# CHEK2 1100delC interaction partners in etoposide-treated human MCF7 cells

A FLAG-tagged CHEK2 carrying the 1100delC frameshift was expressed in MCF7 human breast cancer cells, and the cells were treated with etoposide. Partners were purified on anti-FLAG beads and compared with purifications from cells lacking a tagged bait. 1100delC is a well-known breast cancer susceptibility allele that truncates the CHEK2 kinase domain.

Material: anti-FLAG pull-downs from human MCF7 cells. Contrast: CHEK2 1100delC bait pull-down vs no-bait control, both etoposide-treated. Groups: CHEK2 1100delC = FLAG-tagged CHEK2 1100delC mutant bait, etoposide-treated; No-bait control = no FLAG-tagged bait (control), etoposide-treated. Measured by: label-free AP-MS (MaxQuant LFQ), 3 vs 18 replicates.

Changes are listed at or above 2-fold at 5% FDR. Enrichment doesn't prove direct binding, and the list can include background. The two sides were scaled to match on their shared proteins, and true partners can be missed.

Of 712 proteins compared, 1 was enriched.

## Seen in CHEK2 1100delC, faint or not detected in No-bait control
- CHEK2, Serine/threonine-protein kinase Chk2: 3/3 replicates

The bait is enriched, and it is recovered at a much lower level than wild-type CHEK2. This is consistent with the truncated product being unstable.